## Protein content of the cytosolic fraction of hippocampus from adult male wild-type mice (1 to 169 of 7785)

This is the soluble fraction of adult mouse hippocampus, the supernatant left after nuclei and synaptosomes were pelleted by differential centrifugation. The animals were wild-type controls in a study of mice lacking Chordin-like 1 (Chrdl1), a BMP antagonist secreted by astrocytes that influences synapse maturation.

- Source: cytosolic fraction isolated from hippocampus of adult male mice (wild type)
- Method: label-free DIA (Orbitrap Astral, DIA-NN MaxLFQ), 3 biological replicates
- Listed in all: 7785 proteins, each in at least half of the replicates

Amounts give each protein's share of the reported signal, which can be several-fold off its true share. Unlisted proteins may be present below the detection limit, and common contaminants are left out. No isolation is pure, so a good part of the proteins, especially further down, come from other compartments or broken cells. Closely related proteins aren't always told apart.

1. Actb, Actin, cytoplasmic 1 [P60710] — 4%, usual location: cytoplasm and cytoskeleton
2. Tuba1c, Tubulin alpha-1C chain [P68373] — 2.7%, usual location: cytoplasm and cytoskeleton
3. Actg1, Actin, cytoplasmic 2 [P63260] — 2.7%, usual location: cytoplasm and cytoskeleton
4. Tubb3, Tubulin beta-3 chain [Q9ERD7] — 2.6%, usual location: cytoplasm and cytoskeleton
5. Gapdh, Glyceraldehyde-3-phosphate dehydrogenase [P16858] — 2.2%, usual location: cytoplasm and cytosol
6. Tubb5, Tubulin beta-5 chain [P99024] — 1.7%, usual location: cytoplasm and cytoskeleton
7. Tuba4a, Tubulin alpha-4A chain [P68368] — 1.6%, usual location: cytoplasm and cytoskeleton
8. Tubb4a, Tubulin beta-4A chain [Q9D6F9] — 1.5%, usual location: cytoplasm and cytoskeleton
9. Ywhae, 14-3-3 protein epsilon [P62259] — 1.3%, usual location: nucleus and cytoplasm
10. Tubb2a, Tubulin beta-2A chain [Q7TMM9] — 1.3%, usual location: cytoplasm and cytoskeleton
11. Ckb, Creatine kinase B-type [Q04447] — 1.1%, usual location: cytoplasm and cytosol
12. Ywhaz, 14-3-3 protein zeta/delta [P63101] — 1%, usual location: cytoplasm and melanosome
13. Tubb6, Tubulin beta-6 chain [Q922F4] — 0.97%, usual location: cytoplasm and cytoskeleton
14. Dpysl2, Dihydropyrimidinase-related protein 2 [O08553] — 0.78%, usual location: cytoplasm and cytosol
15. Ywhah, 14-3-3 protein eta [P68510] — 0.75%, usual location: cytoplasm
16. Tubb4b, Tubulin beta-4B chain [P68372] — 0.74%, usual location: cytoplasm and cytoskeleton
17. Mdh1, Malate dehydrogenase, cytoplasmic [P14152] — 0.64%, usual location: cytoplasm and cytosol
18. Camk2a, Calcium/calmodulin-dependent protein kinase type II subunit alpha [P11798] — 0.63%, usual location: cytoplasm and synapse
19. Eno1, Alpha-enolase [P17182] — 0.62%, usual location: cytoplasm and cell membrane
20. Glul, Glutamine synthetase [P15105] — 0.6%, usual location: cytoplasm and cytosol
21. Pkm, Pyruvate kinase PKM [P52480] — 0.56%, usual location: cytoplasm and nucleus
22. Aldoc, Fructose-bisphosphate aldolase C [P05063] — 0.55%
23. Aldoa, Fructose-bisphosphate aldolase A [P05064] — 0.55%, usual location: cytoplasm and myofibril
24. Hspa8, Heat shock cognate 71 kDa protein [P63017] — 0.48%, usual location: cytoplasm and melanosome
25. Hbb-bs — 0.47%
26. Pgk1, Phosphoglycerate kinase 1 [P09411] — 0.46%, usual location: cytoplasm and cytosol
27. Tpi1, Triosephosphate isomerase [P17751] — 0.46%, usual location: cytoplasm
28. Eef1a1, Elongation factor 1-alpha 1 [P10126] — 0.46%, usual location: cytoplasm and nucleus
29. Cfl1, Cofilin-1 [P18760] — 0.45%, usual location: nucleus and cytoplasm
30. Pgam1, Phosphoglycerate mutase 1 [Q9DBJ1] — 0.44%
31. Tuba3a, Tubulin alpha-3 chain [P05214] — 0.39%, usual location: cytoplasm and cytoskeleton
32. Eno2, Gamma-enolase [P17183] — 0.37%, usual location: cytoplasm and cell membrane
33. Arf5, ADP-ribosylation factor 5 [P84084] — 0.37%, usual location: Golgi and cytoplasm
34. Ywhag, 14-3-3 protein gamma [P61982] — 0.35%, usual location: cytoplasm and cytosol
35. Ppia, Peptidyl-prolyl cis-trans isomerase A [P17742] — 0.34%, usual location: cytoplasm and secreted
36. Uchl1, Ubiquitin carboxyl-terminal hydrolase isozyme L1 [Q9R0P9] — 0.33%, usual location: cytoplasm and endoplasmic reticulum
37. Hba, Hemoglobin subunit alpha [P01942] — 0.33%
38. Hsp90aa1, Heat shock protein HSP 90-alpha [P07901] — 0.32%, usual location: nucleus and cytoplasm
39. Pebp1, Phosphatidylethanolamine-binding protein 1 [P70296] — 0.31%, usual location: cytoplasm
40. Ldhb, L-lactate dehydrogenase B chain [P16125] — 0.3%, usual location: cytoplasm and mitochondrion
41. Atp1a3, Sodium/potassium-transporting ATPase subunit alpha-3 [Q6PIC6] — 0.29%, usual location: cell membrane
42. Rps27a, Ubiquitin-ribosomal protein eS31 fusion protein [P62983] — 0.29%, usual location: cytoplasm and nucleus
43. Ppp3ca, Protein phosphatase 3 catalytic subunit alpha [P63328] — 0.29%, usual location: cytoplasm and cell membrane
44. Gpi, Glucose-6-phosphate isomerase [P06745] — 0.29%, usual location: cytoplasm and secreted
45. Got1, Aspartate aminotransferase, cytoplasmic [P05201] — 0.28%, usual location: cytoplasm
46. Atp1b1, Sodium/potassium-transporting ATPase subunit beta-1 [P14094] — 0.27%, usual location: cell membrane and apical cell membrane
47. Gstm1, Glutathione S-transferase Mu 1 [P10649] — 0.27%, usual location: cytoplasm
48. Syp, Synaptophysin [Q62277] — 0.27%, usual location: cytoplasmic vesicle and secretory vesicle
49. Cltc, Clathrin heavy chain 1 [Q68FD5] — 0.27%, usual location: cytoplasmic vesicle membrane and membrane
50. Arf1, ADP-ribosylation factor 1 [P84078] — 0.26%, usual location: Golgi and synapse
51. Hsp90ab1, Heat shock protein HSP 90-beta [P11499] — 0.26%, usual location: cytoplasm and melanosome
52. Gstm5, Glutathione S-transferase Mu 5 [P48774] — 0.26%, usual location: cytoplasm
53. Hba-a1 — 0.26%
54. Rab33b, Ras-related protein Rab-33B [O35963] — 0.26%, usual location: Golgi and preautophagosomal structure membrane
55. Gstp1, Glutathione S-transferase P 1 [P19157] — 0.25%, usual location: cytoplasm and mitochondrion
56. Nsf, Vesicle-fusing ATPase [P46460] — 0.25%, usual location: cytoplasm
57. Nme1, Nucleoside diphosphate kinase A [P15532] — 0.23%, usual location: cytoplasm and nucleus
58. Ldha, L-lactate dehydrogenase A chain [P06151] — 0.22%, usual location: cytoplasm
59. Sptan1, Spectrin alpha chain, non-erythrocytic 1 [P16546] — 0.22%, usual location: cytoplasm and cytoskeleton
60. Gdi1, Rab GDP dissociation inhibitor alpha [P50396] — 0.22%, usual location: cytoplasm and Golgi
61. Ywhab, 14-3-3 protein beta/alpha [Q9CQV8] — 0.22%, usual location: cytoplasm and melanosome
62. Pfn2, Profilin-2 [Q9JJV2] — 0.22%, usual location: cytoplasm and cytoskeleton
63. Sod1, Superoxide dismutase [Cu-Zn] [P08228] — 0.21%, usual location: cytoplasm and nucleus
64. Crym, Ketimine reductase mu-crystallin [O54983] — 0.21%, usual location: cytoplasm
65. Thy1, Thy-1 membrane glycoprotein [P01831] — 0.21%, usual location: cell membrane
66. Synj1, Synaptojanin-1 [Q8CHC4] — 0.21%, usual location: cytoplasm and perinuclear region
67. Atp6v1a, V-type proton ATPase catalytic subunit A [P50516] — 0.21%, usual location: cytoplasm and cytosol
68. Syn1, Synapsin-1 [O88935] — 0.2%, usual location: synapse and Golgi
69. Tubal3, Tubulin alpha chain-like 3 [Q3UX10] — 0.2%, usual location: cytoplasm and cytoskeleton
70. Gdi2, Rab GDP dissociation inhibitor beta [Q61598] — 0.19%, usual location: cytoplasm and membrane
71. Tubb2b, Tubulin beta-2B chain [Q9CWF2] — 0.19%, usual location: cytoplasm and cytoskeleton
72. Ncdn, Neurochondrin [Q9Z0E0] — 0.19%, usual location: cytoplasm and cytosol
73. Dnm1, Dynamin-1 [P39053] — 0.19%, usual location: cell membrane and membrane
74. Slc1a2, Excitatory amino acid transporter 2 [P43006] — 0.18%, usual location: cell membrane
75. Ca2, Carbonic anhydrase 2 [P00920] — 0.18%, usual location: cytoplasm and cell membrane
76. Prdx6, Peroxiredoxin-6 [O08709] — 0.18%, usual location: cytoplasm and lysosome
77. Eef1a2, Elongation factor 1-alpha 2 [P62631] — 0.17%, usual location: endoplasmic reticulum
78. Prdx2, Peroxiredoxin-2 [Q61171] — 0.17%, usual location: cytoplasm
79. Ywhaq, 14-3-3 protein theta [P68254] — 0.17%, usual location: cytoplasm
80. Rab3a, Ras-related protein Rab-3A [P63011] — 0.17%, usual location: cytoplasm and cytosol
81. Ppp2r1a, Serine/threonine-protein phosphatase 2A 65 kDa regulatory subunit A alpha isoform [Q76MZ3] — 0.17%, usual location: cytoplasm and nucleus
82. Fkbp1a, Peptidyl-prolyl cis-trans isomerase FKBP1A [P26883] — 0.16%, usual location: cytoplasm and cytosol
83. Wdr1, WD repeat-containing protein 1 [O88342] — 0.16%, usual location: cytoplasm and cytoskeleton
84. Hpca, Neuron-specific calcium-binding protein hippocalcin [P84075] — 0.16%, usual location: cytoplasm and cytosol
85. Mdh2, Malate dehydrogenase, mitochondrial [P08249] — 0.16%, usual location: mitochondrion
86. Syn2, Synapsin-2 [Q64332] — 0.16%, usual location: synapse
87. Rab3c, Ras-related protein Rab-3C [P62823] — 0.16%, usual location: cell membrane
88. Syt1, Synaptotagmin-1 [P46096] — 0.15%, usual location: cytoplasmic vesicle and secretory vesicle membrane
89. Mbp, Myelin basic protein [P04370] — 0.15%, usual location: myelin membrane and cytoplasm
90. Pfn1, Profilin-1 [P62962] — 0.15%, usual location: cytoplasm and cytoskeleton
91. Crmp1, Dihydropyrimidinase-related protein 1 [P97427] — 0.15%, usual location: cytoplasm and cytoskeleton
92. Arhgdia, Rho GDP-dissociation inhibitor 1 [Q99PT1] — 0.15%, usual location: cytoplasm
93. Dstn, Destrin [Q9R0P5] — 0.14%
94. Alb, Albumin [P07724] — 0.14%, usual location: secreted
95. Camk2b, Calcium/calmodulin-dependent protein kinase type II subunit beta [P28652] — 0.14%, usual location: cytoplasm and cytoskeleton
96. Atp6v1b2, V-type proton ATPase subunit B, brain isoform [P62814] — 0.14%, usual location: apical cell membrane and melanosome
97. Vcp, Transitional endoplasmic reticulum ATPase [Q01853] — 0.14%, usual location: cytoplasm and cytosol
98. Gpm6a, Neuronal membrane glycoprotein M6-a [P35802] — 0.14%, usual location: cell membrane and cell projection
99. Rps11, Small ribosomal subunit protein uS17 [P62281] — 0.14%, usual location: cytoplasm and nucleus
100. Sh3gl2, Endophilin-A1 [Q62420] — 0.14%, usual location: cytoplasm and membrane
101. Uba1, Ubiquitin-like modifier-activating enzyme 1 [Q02053] — 0.14%, usual location: cytoplasm and mitochondrion
102. Trap1, Heat shock protein 75 kDa, mitochondrial [Q9CQN1] — 0.13%, usual location: mitochondrion
103. ALB — 0.13%
104. Gnb1, Guanine nucleotide-binding protein G(I)/G(S)/G(T) subunit beta-1 [P62874] — 0.13%
105. Prdx5, Peroxiredoxin-5, mitochondrial [P99029] — 0.13%, usual location: mitochondrion and cytoplasm
106. Ap2a2, AP-2 complex subunit alpha-2 [P17427] — 0.13%, usual location: cell membrane and membrane
107. Vamp2, Vesicle-associated membrane protein 2 [P63044] — 0.13%, usual location: cytoplasmic vesicle and secretory vesicle
108. Acot7, Cytosolic acyl coenzyme A thioester hydrolase [Q91V12] — 0.13%, usual location: cytoplasm and cytosol
109. Gna13, Guanine nucleotide-binding protein subunit alpha-13 [P27601] — 0.12%, usual location: membrane and melanosome
110. Pfkm, ATP-dependent 6-phosphofructokinase, muscle type [P47857] — 0.12%, usual location: cytoplasm and cell projection
111. Rtn3, Reticulon-3 [Q9ES97] — 0.12%, usual location: endoplasmic reticulum and Golgi
112. Map2, Microtubule-associated protein 2 [P20357] — 0.12%, usual location: cytoplasm and cytoskeleton
113. Hspa4, Heat shock 70 kDa protein 4 [Q61316] — 0.11%, usual location: cytoplasm
114. Tkt, Transketolase [P40142] — 0.11%
115. Atp6v1e1, V-type proton ATPase subunit E 1 [P50518] — 0.11%, usual location: apical cell membrane and cytoplasmic vesicle
116. Cap1, Adenylyl cyclase-associated protein 1 [P40124] — 0.11%, usual location: cell membrane
117. Calb1, Calbindin [P12658] — 0.11%
118. Pygb, Glycogen phosphorylase, brain form [Q8CI94] — 0.11%
119. Rtn1, Reticulon-1 [Q8K0T0] — 0.11%, usual location: endoplasmic reticulum and Golgi
120. Gnao1, Guanine nucleotide-binding protein G(o) subunit alpha [P18872] — 0.11%, usual location: cell membrane and membrane
121. Mapk1, Mitogen-activated protein kinase 1 [P63085] — 0.1%, usual location: cytoplasm and cytoskeleton
122. Pfkp, ATP-dependent 6-phosphofructokinase, platelet type [Q9WUA3] — 0.1%, usual location: cytoplasm
123. Park7, Parkinson disease protein 7 homolog [Q99LX0] — 0.1%, usual location: cell membrane and cytoplasm
124. Stxbp1, Syntaxin-binding protein 1 [O08599] — 0.1%, usual location: cytoplasm and cytosol
125. Cnp, 2',3'-cyclic-nucleotide 3'-phosphodiesterase [P16330] — 0.1%, usual location: membrane and melanosome
126. Map1lc3a, Microtubule-associated protein 1 light chain 3 alpha [Q91VR7] — 0.099%, usual location: endomembrane system and cytoplasmic vesicle
127. Hsp90b1, Endoplasmin [P08113] — 0.097%, usual location: endoplasmic reticulum and sarcoplasmic reticulum lumen
128. Aco2, Aconitate hydratase, mitochondrial [Q99KI0] — 0.097%, usual location: mitochondrion
129. Syngr1, Synaptogyrin-1 [O55100] — 0.096%, usual location: cytoplasmic vesicle and secretory vesicle
130. Snap91, Clathrin coat assembly protein AP180 [Q61548] — 0.094%, usual location: cell membrane and membrane
131. Capza2, F-actin-capping protein subunit alpha-2 [P47754] — 0.094%
132. Akr1a1, Aldo-keto reductase family 1 member A1 [Q9JII6] — 0.094%, usual location: cytoplasm and cytosol
133. Ndrg2, Protein NDRG2 [Q9QYG0] — 0.092%, usual location: cytoplasm and perinuclear region
134. Slc1a3, Excitatory amino acid transporter 1 [P56564] — 0.091%, usual location: cell membrane
135. Pfkl, ATP-dependent 6-phosphofructokinase, liver type [P12382] — 0.089%, usual location: cytoplasm
136. Eno3, Beta-enolase [P21550] — 0.089%, usual location: cytoplasm
137. Psma4, Proteasome subunit alpha type-4 [Q9R1P0] — 0.089%, usual location: cytoplasm and nucleus
138. Pacsin1, Protein kinase C and casein kinase substrate in neurons protein 1 [Q61644] — 0.089%, usual location: cytoplasm and cell projection
139. Map1a, Microtubule-associated protein 1A [Q9QYR6] — 0.088%, usual location: cytoplasm and cytoskeleton
140. Snca, Alpha-synuclein [O55042] — 0.088%, usual location: cytoplasm and membrane
141. Plp1, Myelin proteolipid protein [P60202] — 0.087%, usual location: cell membrane and myelin membrane
142. Otub1, Ubiquitin thioesterase OTUB1 [Q7TQI3] — 0.087%, usual location: cytoplasm
143. Tnr, Tenascin-R [Q8BYI9] — 0.086%, usual location: secreted and extracellular space
144. Gda, Guanine deaminase [Q9R111] — 0.086%
145. Prdx1, Peroxiredoxin-1 [P35700] — 0.085%, usual location: cytoplasm
146. Rap1gds1, Rap1 GTPase-GDP dissociation stimulator 1 [E9Q912] — 0.084%, usual location: cytoplasm and cytosol
147. Fscn1, Fascin [Q61553] — 0.083%, usual location: cytoplasm and cytosol
148. Ap2b1, AP-2 complex subunit beta [Q9DBG3] — 0.083%, usual location: cell membrane and membrane
149. Ube2n, Ubiquitin-conjugating enzyme E2 N [P61089] — 0.082%, usual location: nucleus and cytoplasm
150. Phyhip, Phytanoyl-CoA hydroxylase-interacting protein [Q8K0S0] — 0.081%
151. Atp6v0c, V-type proton ATPase 16 kDa proteolipid subunit c [P63082] — 0.081%, usual location: cytoplasmic vesicle and clathrin-coated vesicle membrane
152. Actr3, Actin-related protein 3 [Q99JY9] — 0.081%, usual location: cytoplasm and cytoskeleton
153. Camkv, CaM kinase-like vesicle-associated protein [Q3UHL1] — 0.081%, usual location: cell membrane and cytoplasmic vesicle membrane
154. Arpc4, Actin-related protein 2/3 complex subunit 4 [P59999] — 0.08%, usual location: cytoplasm and cytoskeleton
155. Eif4a2, Eukaryotic initiation factor 4A-II [P10630] — 0.08%
156. Ap2m1, AP-2 complex subunit mu [P84091] — 0.08%, usual location: cell membrane and membrane
157. Actr2, Actin-related protein 2 [P61161] — 0.079%, usual location: cytoplasm and cytoskeleton
158. Pafah1b2, Platelet-activating factor acetylhydrolase IB subunit alpha2 [Q61206] — 0.078%, usual location: cytoplasm
159. Ran, GTP-binding nuclear protein Ran [P62827] — 0.078%, usual location: nucleus and cytoplasm
160. Syngr3, Synaptogyrin-3 [Q8R191] — 0.078%, usual location: cytoplasmic vesicle and secretory vesicle
161. Esd, S-formylglutathione hydrolase [Q9R0P3] — 0.077%, usual location: cytoplasm and cytoplasmic vesicle
162. Calb2, Calretinin [Q08331] — 0.077%, usual location: synapse and cell projection
163. Got2, Aspartate aminotransferase, mitochondrial [P05202] — 0.077%, usual location: mitochondrion and cell membrane
164. Ube2v2, Ubiquitin-conjugating enzyme E2 variant 2 [Q9D2M8] — 0.077%
165. Cpne6, Copine-6 [Q9Z140] — 0.075%, usual location: cytoplasm and cell membrane
166. Napb, Beta-soluble NSF attachment protein [P28663] — 0.075%, usual location: membrane
167. Mapt, Microtubule-associated protein tau [P10637] — 0.074%, usual location: cytoplasm and cytosol
168. Prkcg, Protein kinase C gamma type [P63318] — 0.074%, usual location: cytoplasm and perinuclear region
169. Ak1, Adenylate kinase isoenzyme 1 [Q9R0Y5] — 0.073%, usual location: cytoplasm

Cytoskeletal proteins, 14-3-3 isoforms and glycolytic enzymes lead the list, together with neuronal soluble proteins such as UCHL1, gamma-enolase and calcineurin A alpha. Hemoglobin chains come from blood retained in the tissue.